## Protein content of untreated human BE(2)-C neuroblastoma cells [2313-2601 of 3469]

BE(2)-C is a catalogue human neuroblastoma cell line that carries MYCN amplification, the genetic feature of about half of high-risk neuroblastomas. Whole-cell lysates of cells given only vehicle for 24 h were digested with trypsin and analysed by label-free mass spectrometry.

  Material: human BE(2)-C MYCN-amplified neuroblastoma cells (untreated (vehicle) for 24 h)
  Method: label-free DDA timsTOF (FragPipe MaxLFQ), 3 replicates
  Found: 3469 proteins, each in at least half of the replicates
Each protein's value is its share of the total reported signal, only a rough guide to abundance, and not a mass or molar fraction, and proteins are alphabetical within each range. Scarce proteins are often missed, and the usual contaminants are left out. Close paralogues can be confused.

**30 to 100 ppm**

  AAGAB
  AARS2
  ACE
  ACOT9
  ACSL4
  ACTR3B
  ADI1
  AGAP3
  AGFG1
  AIDA
  AKAP8L
  AKR1C2
  ALDH1B1
  ANXA11
  AP1G1
  AP3D1
  ARFGEF2
  ARHGAP1
  ARID1B
  ARMC1
  ARMCX3
  AS3MT
  ASCC1
  ASDURF
  ASH2L
  ASPH
  ATP13A1
  BOD1L1
  BRD2
  BRD8
  BYSL
  CACNA2D1
  CAPN1
  CCDC22
  CCNB1
  CDK2AP1
  CENPF
  CEP97
  CERS2
  CETN2
  CFDP1
  CGGBP1
  CHP1
  CISD1
  CLPX
  CLTCL1
  CMC2
  CNTFR
  COA7
  COG4
  COLEC11
  COPG2
  CPSF1
  CSTB
  CTPS2
  CYFIP1
  DAP3
  DCAF8
  DCLK1
  DCXR
  DDRGK1
  DDX27
  DDX41
  DDX52
  DHCR24
  DHX37
  DHX38
  DHX40
  DHX8
  DIAPH1
  DNAJC13
  DNTTIP2
  DOHH
  DYNC1LI2
  EDC3
  EGFR
  EIF2B4
  EIF4E2
  EIF4EBP1
  EIPR1
  EP300
  EPB41
  EPS15L1
  EXOC1
  EXOSC10
  EXOSC2
  FAM120B
  FAM162A
  FANCI
  FASTKD5
  FKBP7
  FUNDC2
  GABARAP
  GBA1
  GEMIN2
  GET4
  GLUL
  GMPR2
  GNAQ
  GNL3L
  GORASP2
  GPN3
  GTF2E2
  GUK1
  GYS1
  H1-0
  HDDC2
  HELLS
  HEXB
  HEXIM1
  HIBCH
  HIP1
  IK
  IKBIP
  INTS3
  INTS7
  KCTD12
  KIFBP
  LARP4B
  LARP7
  LAS1L
  LGALS3BP
  LIMS1
  LYPLA2
  LZIC
  MAGT1
  MAP1S
  MED29
  MEMO1
  MGMT
  MIA3
  MLEC
  MLST8
  MMGT1
  MMS19
  MPI
  MRPL11
  MRPL19
  MRPL22
  MRPL24
  MRPL40
  MRPL41
  MRPL53
  MRPS14
  MRPS24
  MRPS28
  MRPS31
  MTCH2
  MYCBP
  MYCN
  NCAPH
  NDRG2
  NDUFA2
  NDUFA7
  NDUFB6
  NDUFV3
  NECTIN1
  NELFB
  NELFCD
  NHSL2
  NME4
  NOB1
  NOC4L
  NOL6
  NR2C2AP
  NRDC
  NSD3
  NUDCD2
  NUDT4
  NUP210
  ORC2
  OTUD6B
  PANK4
  PCLAF
  PDPR
  PGP
  PHOX2B
  PIP4K2B
  PIP4P1
  PIR
  PLAA
  PLOD3
  POLR2D
  POP7
  PPIH
  PPP3CA
  PPP6R1
  PRCP
  PRKAR1A
  PRKCI
  PRP4K
  PRRC2B
  PSMG3
  PSMG4
  PTBP2
  PTBP3
  PTCD3
  PTS
  PUM1
  RAB3A
  RAB3GAP2
  RAC3
  RBM34
  RBPJ
  RNF114
  RNF126
  RPAP3
  RPS27L
  RPS6KA3
  RPUSD4
  RRP15
  RTL1
  RTN3
  SACM1L
  SAP30BP
  SARS2
  SBNO1
  SCP2
  SCPEP1
  SERBP1
  SGPL1
  SH3GLB2
  SIRT1
  SKIC2
  SLC2A1
  SMAD1
  SNX4
  SNX9
  SON
  SPAG9
  SPATS2L
  SPNS1
  SSNA1
  SSR3
  STAT1
  STK39
  STOM
  STRBP
  STX18
  STX7
  TAB1
  TAF4
  TBPL1
  THADA
  THEM6
  THOC2
  THOC3
  THOP1
  TIMM23
  TK1
  TNPO2
  TOR1AIP1
  TRABD
  TRIM33
  TRIP12
  TRMT1
  TRMT5
  TSC22D1
  TTC19
  TUBGCP2
  TUBGCP3
  UBE2G2
  UBE2Z
  UBR5
  UFC1
  UFL1
  UNG
  UQCC2
  USP11
  UTP20
  VASP
  VIRMA
  VPS26B
  VPS53
  WAPL
  WASHC5
  WDFY1
  WDR4
  WDR74
  WDR75
  WTAP
  XPO4
  YKT6
  YTHDC1
  ZCCHC3
  ZMYM3
  ZMYND8
  ZNF462
  ZNRD2